Gallus gallus SDC1 Syndecan

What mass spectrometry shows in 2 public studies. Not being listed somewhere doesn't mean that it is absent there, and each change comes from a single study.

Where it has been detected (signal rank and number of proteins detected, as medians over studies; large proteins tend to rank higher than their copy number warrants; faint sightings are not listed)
- chondrogenic micromass culture  no. 3100 of 5900 (1 study)

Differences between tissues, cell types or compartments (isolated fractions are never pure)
- Gallus gallus embryo cells; migrasomes (collagen) vs cell body: 2.2x lower (n=3)
- Gallus gallus embryo cells; migrasomes (trypsin) vs cell body: 2x lower (n=2)